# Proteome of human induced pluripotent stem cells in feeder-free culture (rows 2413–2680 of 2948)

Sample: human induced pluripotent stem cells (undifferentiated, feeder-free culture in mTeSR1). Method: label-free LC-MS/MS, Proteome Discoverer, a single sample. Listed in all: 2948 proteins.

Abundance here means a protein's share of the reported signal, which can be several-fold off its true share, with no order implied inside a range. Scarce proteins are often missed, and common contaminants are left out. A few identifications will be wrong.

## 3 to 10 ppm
Gene	Accession	Name
AAGAB	Q6PD74	Alpha- and gamma-adaptin-binding protein p34
ABCB7	O75027	Iron-sulfur clusters transporter ABCB7, mitochondrial
ABHD11	Q8NFV4	sn-1-specific diacylglycerol lipase ABHD11
ABHD16A	O95870	Phosphatidylserine lipase ABHD16A
ABT1	Q9ULW3	Activator of basal transcription 1
ACBD7	Q8N6N7	Acyl-CoA-binding domain-containing protein 7
ACTN3	Q08043	Alpha-actinin-3
ADGRL2	O95490	Adhesion G protein-coupled receptor L2
ADPGK	Q9BRR6	ADP-dependent glucokinase
AGO1	Q9UL18	Protein argonaute-1
AKAP1	Q92667	A-kinase anchor protein 1, mitochondrial
AKAP17A	Q02040	A-kinase anchor protein 17A
ALCAM	Q13740	CD166 antigen
ANAPC1	Q9H1A4	Anaphase-promoting complex subunit 1
ANKLE2	Q86XL3	Ankyrin repeat and LEM domain-containing protein 2
ANKRD28	O15084	Serine/threonine-protein phosphatase 6 regulatory ankyrin repeat subunit A
ANP32B	Q92688	Acidic leucine-rich nuclear phosphoprotein 32 family member B
ANXA11	P50995	Annexin A11
APPL2	Q8NEU8	DCC-interacting protein 13-beta
ARID3A	Q99856	AT-rich interactive domain-containing protein 3A
ARL2	P36404	ADP-ribosylation factor-like protein 2
ASMTL	O95671	Probable bifunctional dTTP/UTP pyrophosphatase/methyltransferase protein
ATP1B1	P05026	Sodium/potassium-transporting ATPase subunit beta-1
ATP2B1	P20020	Plasma membrane calcium-transporting ATPase 1
ATP5IF1	Q9UII2	ATPase inhibitor, mitochondrial
ATXN2	Q99700	Ataxin-2
B3GAT3	O94766	Galactosylgalactosylxylosylprotein 3-beta-glucuronosyltransferase 3
BAIAP2L1	Q9UHR4	BAR/IMD domain-containing adapter protein 2-like 1
BAZ2A	Q9UIF9	Bromodomain adjacent to zinc finger domain protein 2A
BCKDK	O14874	Branched-chain alpha-ketoacid dehydrogenase kinase
BGN	P21810	Biglycan
BTAF1	O14981	TATA-binding protein-associated factor 172
BUB1B	O60566	Mitotic checkpoint serine/threonine-protein kinase BUB1 beta
CAMK2D	Q13557	Calcium/calmodulin-dependent protein kinase type II subunit delta
CAPN2	P17655	Calpain-2 catalytic subunit
CARS2	Q9HA77	Probable cysteine--tRNA ligase, mitochondrial
CBX2	Q14781	Chromobox protein homolog 2
CDC23	Q9UJX2	Cell division cycle protein 23 homolog
CDCA8	Q53HL2	Borealin
CELF2	O95319	CUGBP Elav-like family member 2
CERT1	Q9Y5P4	Ceramide transfer protein
CHLSN	Q9BRJ6	Protein cholesin
CHMP1A	Q9HD42	Charged multivesicular body protein 1a
CHMP5	Q9NZZ3	Charged multivesicular body protein 5
CIAO2B	Q9Y3D0	Cytosolic iron-sulfur assembly component 2B
CLPP	Q16740	ATP-dependent Clp protease proteolytic subunit, mitochondrial
CNOT9	Q92600	CCR4-NOT transcription complex subunit 9
CNPY4	Q8N129	Protein canopy homolog 4
COQ5	Q5HYK3	2-methoxy-6-polyprenyl-1,4-benzoquinol methylase, mitochondrial
CORO1A	P31146	Coronin-1A
CPT1A	P50416	Carnitine O-palmitoyltransferase 1, liver isoform
CREB1	P16220	Cyclic AMP-responsive element-binding protein 1
CROCC	Q5TZA2	Rootletin
CSNK1E	P49674	Casein kinase I isoform epsilon
CTCF	P49711	Transcriptional repressor CTCF
CTSL	P07711	Procathepsin L
CUL5	Q93034	Cullin-5
CWC22	Q9HCG8	Pre-mRNA-splicing factor CWC22 homolog
DAP3	P51398	Small ribosomal subunit protein mS29
DCLK1	O15075	Serine/threonine-protein kinase DCLK1
DCTN6	O00399	Dynactin subunit 6
DDX19B	Q9UMR2	ATP-dependent RNA helicase DDX19B
DERA	Q9Y315	Deoxyribose-phosphate aldolase
DHODH	Q02127	Dihydroorotate dehydrogenase (quinone), mitochondrial
DHTKD1	Q96HY7	2-oxoadipate dehydrogenase complex component E1
DHX16	O60231	Pre-mRNA-splicing factor ATP-dependent RNA helicase DHX16
DIAPH1	O60610	Protein diaphanous homolog 1
DNPH1	O43598	5-hydroxymethyl-dUMP N-hydrolase
DOCK1	Q14185	Dedicator of cytokinesis protein 1
DPM1	O60762	Dolichol-phosphate mannosyltransferase subunit 1
DRAP1	Q14919	Dr1-associated corepressor
DRG2	P55039	Developmentally-regulated GTP-binding protein 2
EDIL3	O43854	EGF-like repeat and discoidin I-like domain-containing protein 3
EIF4G3	O43432	Eukaryotic translation initiation factor 4 gamma 3
EIPR1	Q53HC9	EARP and GARP complex-interacting protein 1
ENO3	P13929	Beta-enolase
EXOC2	Q96KP1	Exocyst complex component 2
EXOC7	Q9UPT5	Exocyst complex component 7
EXOC8	Q8IYI6	Exocyst complex component 8
FAF1	Q9UNN5	FAS-associated factor 1
FAH	P16930	Fumarylacetoacetase
FBN1	P35555	Fibrillin-1
FBN2	P35556	Fibrillin-2
FKBP5	Q13451	Peptidyl-prolyl cis-trans isomerase FKBP5
FLAD1	Q8NFF5	FAD synthase
FREM2	Q5SZK8	FRAS1-related extracellular matrix protein 2
FTO	Q9C0B1	Alpha-ketoglutarate-dependent dioxygenase FTO
FXR2	P51116	RNA-binding protein FXR2
GALM	Q96C23	Galactose mutarotase
GCA	P28676	Grancalcin
GGPS1	O95749	Geranylgeranyl pyrophosphate synthase
GID8	Q9NWU2	Glucose-induced degradation protein 8 homolog
GINS3	Q9BRX5	DNA replication complex GINS protein PSF3
GIPC1	O14908	PDZ domain-containing protein GIPC1
GLUL	P15104	Glutamine synthetase
GMPPB	Q9Y5P6	Mannose-1-phosphate guanylyltransferase catalytic subunit beta
GOLIM4	O00461	Golgi integral membrane protein 4
GPHN	Q9NQX3	Gephyrin
GSTM2	P28161	Glutathione S-transferase Mu 2
H2BC18	Q5QNW6	Histone H2B type 2-F
H6PD	O95479	GDH/6PGL endoplasmic bifunctional protein
HARS2	P49590	Histidine--tRNA ligase, mitochondrial
HAX1	O00165	HCLS1-associated protein X-1
HEBP2	Q9Y5Z4	Heme-binding protein 2
HPF1	Q9NWY4	Histone PARylation factor 1
HTRA2	O43464	Serine protease HTRA2, mitochondrial
IMP4	Q96G21	U3 small nucleolar ribonucleoprotein protein IMP4
IMPDH1	P20839	Inosine-5'-monophosphate dehydrogenase 1
INPPL1	O15357	Phosphatidylinositol 3,4,5-trisphosphate 5-phosphatase 2
INTS3	Q68E01	Integrator complex subunit 3
IRF2BP1	Q8IU81	Interferon regulatory factor 2-binding protein 1
ISCA2	Q86U28	Iron-sulfur cluster assembly 2 homolog, mitochondrial
ITGAV	P06756	Integrin alpha-V
KIFC1	Q9BW19	Kinesin-like protein KIFC1
LAMTOR3	Q9UHA4	Ragulator complex protein LAMTOR3
LLGL2	Q6P1M3	LLGL scribble cell polarity complex component 2
LNPK	Q9C0E8	Endoplasmic reticulum junction formation protein lunapark
LZTFL1	Q9NQ48	Leucine zipper transcription factor-like protein 1
MAD1L1	Q9Y6D9	Mitotic spindle assembly checkpoint protein MAD1
MAGED1	Q9Y5V3	Melanoma-associated antigen D1
MAK16	Q9BXY0	Protein MAK16 homolog
MAPRE2	Q15555	Microtubule-associated protein RP/EB family member 2
MED15	Q96RN5	Mediator of RNA polymerase II transcription subunit 15
MED17	Q9NVC6	Mediator of RNA polymerase II transcription subunit 17
MFAP2	P55001	Microfibrillar-associated protein 2
MINK1	Q8N4C8	Misshapen-like kinase 1
MIPEP	Q99797	Mitochondrial intermediate peptidase
MOB4	Q9Y3A3	MOB-like protein phocein
MPG	P29372	DNA-3-methyladenine glycosylase
MPI	P34949	Mannose-6-phosphate isomerase
MPP2	Q14168	MAGUK p55 subfamily member 2
MRE11	P49959	Double-strand break repair protein MRE11
MRPL1	Q9BYD6	Large ribosomal subunit protein uL1m
MRPL28	Q13084	Large ribosomal subunit protein bL28m
MRPL44	Q9H9J2	Large ribosomal subunit protein mL44
MRPL52	Q86TS9	Large ribosomal subunit protein mL52
MRPL9	Q9BYD2	Large ribosomal subunit protein bL9m
MRPS14	O60783	Small ribosomal subunit protein uS14m
MTFP1	Q9UDX5	Mitochondrial fission process protein 1
MYL6B	P14649	Myosin light chain 6B
NAA16	Q6N069	N-alpha-acetyltransferase 16, NatA auxiliary subunit
NAGA	P17050	Alpha-N-acetylgalactosaminidase
NAGLU	P54802	Alpha-N-acetylglucosaminidase
NAXE	Q8NCW5	NAD(P)H-hydrate epimerase
NDUFA12	Q9UI09	NADH dehydrogenase [ubiquinone] 1 alpha subcomplex subunit 12
NDUFAF3	Q9BU61	NADH dehydrogenase [ubiquinone] 1 alpha subcomplex assembly factor 3
NDUFB4	O95168	NADH dehydrogenase [ubiquinone] 1 beta subcomplex subunit 4
NDUFB6	O95139	NADH dehydrogenase [ubiquinone] 1 beta subcomplex subunit 6
NEU1	Q99519	Sialidase-1
NHLRC2	Q8NBF2	NHL repeat-containing protein 2
NIPBL	Q6KC79	Nipped-B-like protein
NIPSNAP3A	Q9UFN0	Protein NipSnap homolog 3A
NKRF	O15226	NF-kappa-B-repressing factor
NPC2	P61916	NPC intracellular cholesterol transporter 2
NUCB2	P80303	Nucleobindin-2
NUCKS1	Q9H1E3	Nuclear ubiquitous casein and cyclin-dependent kinase substrate 1
OBSCN	Q5VST9	Obscurin
OSGEP	Q9NPF4	tRNA N6-adenosine threonylcarbamoyltransferase
PACSIN3	Q9UKS6	Protein kinase C and casein kinase substrate in neurons protein 3
PALLD	Q8WX93	Palladin
PAXX	Q9BUH6	Protein PAXX
PCYOX1L	Q8NBM8	Prenylcysteine oxidase 1-like
PDLIM3	Q53GG5	PDZ and LIM domain protein 3
PDLIM4	P50479	PDZ and LIM domain protein 4
PDPR	Q8NCN5	Pyruvate dehydrogenase phosphatase regulatory subunit, mitochondrial
PEF1	Q9UBV8	Peflin
PHF23	Q9BUL5	PHD finger protein 23
PI4K2A	Q9BTU6	Phosphatidylinositol 4-kinase type 2-alpha
PIGS	Q96S52	GPI-anchor transamidase component PIGS
PIGT	Q969N2	GPI-anchor transamidase component PIGT
PIPOX	Q9P0Z9	Peroxisomal sarcosine oxidase
PLBD2	Q8NHP8	Putative phospholipase B-like 2
PLXNA1	Q9UIW2	Plexin-A1
PLXNB2	O15031	Plexin-B2
POGLUT2	Q6UW63	Protein O-glucosyltransferase 2
POGLUT3	Q7Z4H8	Protein O-glucosyltransferase 3
POLR2C	P19387	DNA-directed RNA polymerase II subunit RPB3
POLRMT	O00411	DNA-directed RNA polymerase, mitochondrial
POSTN	Q15063	Periostin
PPM1F	P49593	Protein phosphatase 1F
PPP2R1B	P30154	Serine/threonine-protein phosphatase 2A 65 kDa regulatory subunit A beta isoform
PPP2R5E	Q16537	Serine/threonine-protein phosphatase 2A 56 kDa regulatory subunit epsilon isoform
PRKCI	P41743	Protein kinase C iota type
PRODH	O43272	Proline dehydrogenase 1, mitochondrial
PROM1	O43490	Prominin-1
PRPF38A	Q8NAV1	Pre-mRNA-splicing factor 38A
PSMD9	O00233	26S proteasome non-ATPase regulatory subunit 9
PTK2	Q05397	Focal adhesion kinase 1
PWP2	Q15269	Periodic tryptophan protein 2 homolog
PWWP2A	Q96N64	PWWP domain-containing protein 2A
PXN	P49023	Paxillin
QRICH1	Q2TAL8	Transcriptional regulator QRICH1
QRSL1	Q9H0R6	Glutamyl-tRNA(Gln) amidotransferase subunit A, mitochondrial
RABEP1	Q15276	Rab GTPase-binding effector protein 1
RAP2B	P61225	Ras-related protein Rap-2b
RCC1L	Q96I51	RCC1-like G exchanging factor-like protein
RFC1	P35251	Replication factor C subunit 1
RHOC	P08134	Rho-related GTP-binding protein RhoC
RNASEH2C	Q8TDP1	Ribonuclease H2 subunit C
RNF40	O75150	E3 ubiquitin-protein ligase BRE1B
RPUSD2	Q8IZ73	Pseudouridylate synthase RPUSD2
RRP8	O43159	Ribosomal RNA-processing protein 8
SALL3	Q9BXA9	Sal-like protein 3
SBDS	Q9Y3A5	Ribosome maturation protein SBDS
SBNO1	A3KN83	Protein strawberry notch homolog 1
SCAF1	Q9H7N4	Splicing factor, arginine/serine-rich 19
SCAF4	O95104	SR-related and CTD-associated factor 4
SCARB2	Q14108	Lysosome membrane protein 2
SCPEP1	Q9HB40	Retinoid-inducible serine carboxypeptidase
SEL1L	Q9UBV2	Protein sel-1 homolog 1
SELENBP1	Q13228	Methanethiol oxidase
SEMA4C	Q9C0C4	Semaphorin-4C
SEPTIN10	Q9P0V9	Septin-10
SERPINB6	P35237	Serpin B6
SFRP1	Q8N474	Secreted frizzled-related protein 1
SH3GLB2	Q9NR46	Endophilin-B2
SLC30A9	Q6PML9	Proton-coupled zinc antiporter SLC30A9, mitochondrial
SLC35A4	L0R6Q1	SLC35A4 upstream open reading frame protein
SMAD1	Q15797	Mothers against decapentaplegic homolog 1
SMAP1	Q8IYB5	Stromal membrane-associated protein 1
SMARCC2	Q8TAQ2	SWI/SNF complex subunit SMARCC2
SMYD3	Q9H7B4	Histone-lysine N-methyltransferase SMYD3
SNCA	P37840	Alpha-synuclein
SPAG9	O60271	C-Jun-amino-terminal kinase-interacting protein 4
SPART	Q8N0X7	Spartin
SPEN	Q96T58	Msx2-interacting protein
SST	P61278	Somatostatin
STK25	O00506	Serine/threonine-protein kinase 25
STX4	Q12846	Syntaxin-4
STX8	Q9UNK0	Syntaxin-8
SUCLG2	Q96I99	Succinate--CoA ligase [GDP-forming] subunit beta, mitochondrial
SURF4	O15260	Surfeit locus protein 4
TAGLN3	Q9UI15	Transgelin-3
TBC1D4	O60343	TBC1 domain family member 4
TBC1D5	Q92609	TBC1 domain family member 5
TBCE	Q15813	Tubulin-specific chaperone E
TCEAL4	Q96EI5	Transcription elongation factor A protein-like 4
TFB2M	Q9H5Q4	Dimethyladenosine transferase 2, mitochondrial
TIGAR	Q9NQ88	Fructose-2,6-bisphosphatase TIGAR
TIMM9	Q9Y5J7	Mitochondrial import inner membrane translocase subunit Tim9
TIPRL	O75663	TIP41-like protein
TMCO1	Q9UM00	Calcium load-activated calcium channel
TOM1	O60784	Target of Myb1 membrane trafficking protein
TPM2	P07951	Tropomyosin beta chain
TRNT1	Q96Q11	CCA tRNA nucleotidyltransferase 1, mitochondrial
TRRAP	Q9Y4A5	Transformation/transcription domain-associated protein
TTC5	Q8N0Z6	Tetratricopeptide repeat protein 5
TTYH3	Q9C0H2	Protein tweety homolog 3
TWF1	Q12792	Twinfilin-1
TYMS	P04818	Thymidylate synthase
UBE3A	Q05086	Ubiquitin-protein ligase E3A
UHRF1	Q96T88	E3 ubiquitin-protein ligase UHRF1
UQCRH	P07919	Cytochrome b-c1 complex subunit 6, mitochondrial
VMA22	Q96NT0	Vacuolar ATPase assembly protein VMA22
VPS45	Q9NRW7	Vacuolar protein sorting-associated protein 45
VWA5A	O00534	von Willebrand factor A domain-containing protein 5A
WASHC2A	Q641Q2	WASH complex subunit 2A
WDR3	Q9UNX4	WD repeat-containing protein 3
WDR74	Q6RFH5	WD repeat-containing protein 74
WIZ	O95785	Protein Wiz
WNK1	Q9H4A3	Serine/threonine-protein kinase WNK1
XAB2	Q9HCS7	Pre-mRNA-splicing factor SYF1
XPOT	O43592	Exportin-T
YBX3	P16989	Y-box-binding protein 3
YY1	P25490	Transcriptional repressor protein YY1
ZCCHC3	Q9NUD5	Zinc finger CCHC domain-containing protein 3
ZMYM4	Q5VZL5	Zinc finger MYM-type protein 4
ZNF512	Q96ME7	Zinc finger protein 512